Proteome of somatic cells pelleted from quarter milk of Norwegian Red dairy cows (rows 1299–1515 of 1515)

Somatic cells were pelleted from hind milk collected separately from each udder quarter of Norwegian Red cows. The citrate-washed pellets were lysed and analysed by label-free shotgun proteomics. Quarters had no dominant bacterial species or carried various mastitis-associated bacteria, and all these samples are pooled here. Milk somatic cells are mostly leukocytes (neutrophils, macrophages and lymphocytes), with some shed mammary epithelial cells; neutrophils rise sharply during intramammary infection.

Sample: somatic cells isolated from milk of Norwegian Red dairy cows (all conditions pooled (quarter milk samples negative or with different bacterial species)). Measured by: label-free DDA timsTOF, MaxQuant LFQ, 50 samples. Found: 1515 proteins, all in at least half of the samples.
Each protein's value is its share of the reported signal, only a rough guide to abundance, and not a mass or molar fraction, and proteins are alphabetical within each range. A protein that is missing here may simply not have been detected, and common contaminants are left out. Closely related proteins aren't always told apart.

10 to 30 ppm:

| gene name | description |
| --- | --- |
| A0A4W2CXI3 | Multidrug resistance-associated protein 4-like |
| A0A4W2DNH3 | Early endosome antigen 1 |
| A0A4W2EVW3 | SAM domain-containing protein |
| ABCF1 | ABC transporter domain-containing protein |
| ABR | Active breakpoint cluster region-related protein |
| ACADS | Short-chain specific acyl-CoA dehydrogenase, mitochondrial |
| ACAT2 | acetyl-CoA C-acetyltransferase |
| ACOT9 | Acyl-coenzyme A thioesterase 9, mitochondrial |
| ADAM8 | Uncharacterized protein |
| AKAP13 | A-kinase anchoring protein 13 |
| ALDH18A1 | Delta-1-pyrroline-5-carboxylate synthase |
| ALDH5A1 | Succinate-semialdehyde dehydrogenase, mitochondrial |
| ALDH7A1 | Alpha-aminoadipic semialdehyde dehydrogenase |
| ANXA6 | Annexin A6 |
| AP2A1 | AP-2 complex subunit alpha |
| ARHGAP15 | Rho GTPase-activating protein 15 |
| ARHGEF2 | Rho guanine nucleotide exchange factor 2 |
| ARRDC1 | Arrestin domain containing 1 |
| ARSB | Arylsulfatase B |
| ASAP1 | Arf-GAP with SH3 domain, ANK repeat and PH domain-containing protein 1 |
| ATP11B | Phospholipid-transporting ATPase |
| AZGP1 | Zinc-alpha-2-glycoprotein |
| BAG5 | BAG family molecular chaperone regulator 5 |
| BNIP3L | Serine/threonine-protein phosphatase 2A 55 kDa regulatory subunit B |
| BTK | Tyrosine-protein kinase |
| BUB3 | Mitotic checkpoint protein BUB3 |
| BZW1 | Basic leucine zipper and W2 domains 1 |
| C7 | Complement component C7 |
| CAPN2 | Calpain-2 catalytic subunit |
| CBX5 | Chromobox-like protein 5 |
| CD109 | CD109 molecule |
| CD82 | Tetraspanin |
| COL18A1 | Collagen type XVIII alpha 1 chain |
| COPS3 | COP9 signalosome complex subunit 3 |
| COPS4 | COP9 signalosome complex subunit 4 |
| CORO1B | Coronin |
| CORO2A | Coronin-2A |
| CPT1A | Carnitine palmitoyltransferase 1A |
| CSNK1G3 | Casein kinase I isoform gamma-3 |
| CSNK2A1 | Casein kinase II subunit alpha |
| CTPS2 | CTP synthase 2 |
| CUL9 | Cullin 9 |
| DCPS | m7GpppX diphosphatase |
| DCTN4 | Dynactin subunit 4 |
| DECR1 | 2,4-dienoyl-CoA reductase [(3E)-enoyl-CoA-producing] |
| DEF6 | DEF6 guanine nucleotide exchange factor |
| DNAJC13 | J domain-containing protein |
| DPYD | Dihydropyrimidine dehydrogenase [NADP(+)] |
| DYNC1LI1 | Dynein light intermediate chain |
| DYNLRB1 | Dynein light chain roadblock-type 1 |
| DYSF | Dysferlin |
| EEF1E1 | Eukaryotic translation elongation factor 1 epsilon 1 |
| EFTUD2 | 116 kDa U5 small nuclear ribonucleoprotein component |
| EIF1AX | Eukaryotic translation initiation factor 4C |
| EIF3E | Eukaryotic translation initiation factor 3 subunit E |
| EIF4G2 | Eukaryotic translation initiation factor 4 gamma 2 |
| ELAVL1 | ELAV-like protein |
| EPS15L1 | Epidermal growth factor receptor pathway substrate 15 like 1 |
| ERAP1 | Aminopeptidase |
| FAH | Fumarylacetoacetase |
| FARSA | Phenylalanine--tRNA ligase alpha subunit |
| FBL | Fibrillarin |
| FBP1 | Fructose-1,6-bisphosphatase 1 |
| FKBP15 | peptidylprolyl isomerase |
| FKBP5 | peptidylprolyl isomerase |
| FN1 | Fibronectin |
| FNBP1 | Formin binding protein 1 |
| FUCA1 | Tissue alpha-L-fucosidase |
| GCAT | 2-amino-3-ketobutyrate coenzyme A ligase, mitochondrial |
| GK5 | Glycerol kinase 5 |
| GMPPA | Mannose-1-phosphate guanylyltransferase regulatory subunit alpha |
| GPD1L | Glycerol-3-phosphate dehydrogenase |
| H1-0 | Histone H1.0 |
| HARS1 | Histidine--tRNA ligase, cytoplasmic |
| HDAC1 | Histone deacetylase 1 |
| HEXB | Beta-hexosaminidase |
| HMGN1 | Non-histone chromosomal protein HMG-14 |
| HSPA13 | Heat shock 70 kDa protein 13 |
| HSPA2 | Heat shock-related 70 kDa protein 2 |
| ILF3 | Interleukin enhancer binding factor 3 |
| INPP5A | inositol-polyphosphate 5-phosphatase |
| ITCH | E3 ubiquitin-protein ligase |
| KIF13B | Kinesin family member 13B |
| KPNA4 | Importin subunit alpha |
| KTN1 | Kinectin 1 |
| LACTB | Serine beta-lactamase-like protein LACTB, mitochondrial |
| LARS1 | leucine--tRNA ligase |
| LIN7C | Protein lin-7 homolog C |
| LOC515570 | Prealbumin-like fold domain-containing protein |
| LUC7L2 | RNA-binding protein Luc7-like |
| MAOA | Amine oxidase [flavin-containing] A |
| MPST | Sulfurtransferase |
| MTA2 | Metastasis associated 1 family member 2 |
| MYO5A | Myosin VA |
| MYO6 | Unconventional myosin-VI |
| NAGK | N-acetyl-D-glucosamine kinase |
| NDNF | Protein NDNF |
| NDUFA12 | NADH dehydrogenase [ubiquinone] 1 alpha subcomplex subunit 12 |
| NDUFS4 | NADH dehydrogenase [ubiquinone] iron-sulfur protein 4, mitochondrial |
| NEBL | Nebulette |
| NELL2 | Protein kinase C-binding protein NELL2 |
| NFKB1 | Nuclear factor kappa B subunit 1 |
| NMI | N-myc-interactor |
| NOP56 | Nucleolar protein 56 |
| NPC1 | NPC intracellular cholesterol transporter 1 |
| NUCB1 | Nucleobindin-1 |
| NUDC | Nuclear migration protein nudC |
| NUP155 | Nucleoporin 155 |
| OARD1 | ADP-ribose glycohydrolase OARD1 |
| OPA1 | Dynamin-like GTPase OPA1, mitochondrial |
| OSBPL8 | Oxysterol-binding protein |
| PAK4 | non-specific serine/threonine protein kinase |
| PALS1 | Protein PALS1 |
| PATJ | PATJ crumbs cell polarity complex component |
| PDLIM5 | PDZ and LIM domain 5 |
| PIK3AP1 | Phosphoinositide-3-kinase adaptor protein 1 |
| PLAA | Phospholipase A2 activating protein |
| PLBD2 | Putative phospholipase B-like 2 |
| PPID | Peptidyl-prolyl cis-trans isomerase D |
| PREP | Prolyl endopeptidase |
| PREX1 | Phosphatidylinositol-3,4,5-trisphosphate dependent Rac exchange factor 1 |
| PRKAG1 | 5'-AMP-activated protein kinase subunit gamma-1 |
| PRKCSH | Glucosidase 2 subunit beta |
| PSMB5 | Proteasome subunit beta type-5 |
| PTPN1 | Tyrosine-protein phosphatase non-receptor type |
| PXN | Paxillin |
| RAB3GAP2 | RAB3 GTPase activating non-catalytic protein subunit 2 |
| RAB4B | Ras-related protein Rab-4 |
| RAB9A | RAB9A, member RAS onco family |
| RALY | RALY protein |
| RAP1GDS1 | Rap1 GTPase-GDP dissociation stimulator 1 |
| RASAL3 | RAS protein activator like-3 |
| RASGRP4 | RAS guanyl-releasing protein 4 |
| RASSF2 | Ras association domain family member 2 |
| RELA | RELA proto-onco, NF-kB subunit |
| RPS6KA1 | Ribosomal protein S6 kinase |
| RRAD | GTP-binding protein |
| SEC11C | Signal peptidase complex catalytic subunit SEC11 |
| SEC24C | SEC24 homolog C, COPII coat complex component |
| SEC62 | Translocation protein SEC62 |
| SEPTIN5 | Septin-5 |
| SERPINC1 | Antithrombin-III |
| SF3A1 | Splicing factor 3A subunit 1 |
| SF3B1 | Splicing factor 3b subunit 1 |
| SF3B2 | Splicing factor 3b subunit 2 |
| SGPL1 | sphinganine-1-phosphate aldolase |
| SH3GLB2 | Endophilin-B2 |
| SHMT2 | Serine hydroxymethyltransferase, mitochondrial |
| SIPA1 | Signal-induced proliferation-associated 1 |
| SLC16A1 | Monocarboxylate transporter 1 |
| SLC25A10 | Solute carrier family 25 member 10 |
| SMARCC2 | SWI/SNF related, matrix associated, actin dependent regulator of chromatin subfamily c member 2 |
| SNRNP200 | U5 small nuclear ribonucleoprotein 200 kDa helicase |
| SNRNP70 | U1 small nuclear ribonucleoprotein 70 kDa |
| SNX1 | Sorting nexin-1 |
| SORL1 | Sortilin-related receptor |
| SRP54 | Signal recognition particle subunit SRP54 |
| STIM1 | Stromal interaction molecule 1 |
| STOML2 | Stomatin-like protein 2, mitochondrial |
| STRAP | Serine-threonine kinase receptor-associated protein |
| STXBP3 | Syntaxin binding protein 3 |
| SUCLA2 | Succinate--CoA ligase [ADP-forming] subunit beta, mitochondrial |
| TAX1BP1 | Tax1-binding protein 1 homolog |
| TBC1D24 | TBC1 domain family member 24 |
| TBC1D9B | TBC1 domain family member 9B |
| TCN2 | Transcobalamin-2 |
| TJP1 | Tight junction protein 1 |
| TOM1 | Target of myb1 |
| TOMM70 | Translocase of outer mitochondrial membrane 70 |
| TOR4A | Torsin family 4 member A |
| TPP1 | Tripeptidyl-peptidase 1 |
| TPP2 | Tripeptidyl-peptidase 2 |
| TWF1 | Twinfilin-1 |
| UAP1 | UDP-N-acteylglucosamine pyrophosphorylase 1 |
| UBQLN1 | UBQLN1 protein |
| UBXN6 | UBX domain-containing protein 6 |
| USP14 | Ubiquitin carboxyl-terminal hydrolase 14 |
| VPS25 | Vacuolar protein-sorting-associated protein 25 |
| VPS36 | Vacuolar protein-sorting-associated protein 36 |
| VWA1 | von Willebrand factor A domain-containing protein 1 |
| XPO1 | Exportin 1 |
| YBX1 | Y-box-binding protein 1 |
| ZMPSTE24 | CAAX prenyl protease |

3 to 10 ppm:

| gene | protein name |
| --- | --- |
| AAMDC | Mth938 domain-containing protein |
| ACAD10 | Acyl-CoA dehydrogenase family member 10 |
| CARS1 | Cysteine--tRNA ligase, cytoplasmic |
| CHMP7 | Charged multivesicular body protein 7 |
| CTNNA1 | Catenin alpha-1 |
| FAM120A | Constitutive coactivator of PPAR-gamma-like protein 1 |
| GIPC1 | GIPC PDZ domain containing family member 1 |
| GPS1 | GPS1 protein |
| HSD17B4 | Uncharacterized protein |
| IGF2R | Cation-independent mannose-6-phosphate receptor |
| LNPEP | Aminopeptidase |
| MAP4 | Microtubule-associated protein |
| NAAA | N-acylethanolamine acid amidase |
| NCK1 | Cytoplasmic protein |
| OS9 | Protein OS-9 |
| PDS5A | PDS5 cohesin associated factor A |
| PI4KA | Phosphatidylinositol 4-kinase alpha |
| PLXNC1 | Plexin C1 |
| PRPF8 | Pre-mRNA processing factor 8 |
| PYCR1 | Pyrroline-5-carboxylate reductase 1, mitochondrial |
| RANBP2 | RAN binding protein 2 |
| RBM14 | RNA-binding protein 14 |
| RETSAT | All-trans-retinol 13,14-reductase |
| RHPN2 | Rhophilin-2 |
| SHTN1 | Shootin-1 |
| SLC25A13 | Solute carrier family 25 member 13 |
| STXBP1 | Syntaxin-binding protein 1 |
| SUOX | sulfite oxidase |
| THBS1 | Thrombospondin-1 |
| THRAP3 | Thyroid hormone receptor associated protein 3 |
| TST | Thiosulfate sulfurtransferase |
| UBR4 | UBR-type domain-containing protein |
| ZW10 | Zw10 kinetochore protein |

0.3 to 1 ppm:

| gene | protein |
| --- | --- |
| CFB | Complement factor B |